## NADH dehydrogenase [ubiquinone] 1 beta subcomplex subunit 9 (NDUFB9), Sus scrofa

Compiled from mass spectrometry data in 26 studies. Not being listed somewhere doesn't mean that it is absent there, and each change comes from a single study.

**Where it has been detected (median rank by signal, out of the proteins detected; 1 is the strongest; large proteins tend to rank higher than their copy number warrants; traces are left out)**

- heart left ventricle | rank 180 of 2400 (2 studies, 130 to 230)
- stomach pylorus | rank 220 of 3000 (1 study)
- right atrium | rank 290 of 5200 (1 study)
- left atrium | rank 290 of 5200 (1 study)
- heart | rank 230 of 2400 (1 study)
- right ventricle | rank 340 of 5000 (1 study)
- jejunum | rank 310 of 3500 (1 study)
- duodenum | rank 360 of 3500 (1 study)
- left ventricle | rank 460 of 5000 (1 study)
- cecum | rank 440 of 3500 (1 study)
- proximal colon | rank 450 of 3500 (1 study)
- caudate nucleus | rank 690 of 5100 (1 study)
- distal colon | rank 550 of 3200 (1 study)
- skeletal muscle | rank 450 of 1900 (2 studies, 420 to 480)
- sperm | rank 480 of 1700 (1 study)
- liver | rank 880 of 5600 (1 study)
- sperm | rank 480 of 1500 (2 studies, 360 to 590)
- cerebral cortex | rank 870 of 4600 (1 study)
- longissimus dorsi muscle | rank 960 of 5100 (1 study)
- pancreas | rank 1600 of 6500 (2 studies, 1300 to 1800)
- pancreatic ductal organoids | rank 1900 of 8300 (1 study)
- granulosa cells | rank 1400 of 3700 (2 studies, 800 to 1900)
- peripheral blood mononuclear cells | rank 1200 of 2800 (1 study)
- ileum | rank 1600 of 3300 (1 study)
- anterior pituitary cells | rank 2300 of 6400 (1 study)
- endometrium | rank 2100 of 5100 (1 study)
- IPEC-J2 cells (Sus scrofa with Salmonella enterica) | rank 1400 of 2100 (1 study)
- kidney | rank 1800 of 3300 (1 study)
- lung | rank 2600 of 6100 (1 study)
- pituitary gland | rank 2700 of 6400 (1 study)
- lung | rank 2900 of 4600 (1 study)

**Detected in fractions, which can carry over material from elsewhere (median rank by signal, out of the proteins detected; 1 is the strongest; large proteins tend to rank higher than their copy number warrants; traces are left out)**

- gastric parietal cells, stimulation-associated vesicles | rank 540 of 2400 (1 study)
- gastric parietal cells, tubulovesicles | rank 680 of 2400 (1 study)

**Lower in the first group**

- skeletal muscle (tibialis cranialis) of 3.5-month-old pigs | Duchenne muscular dystrophy model (DMD exon 52 deletion) vs wild type | 1.8× (n=3)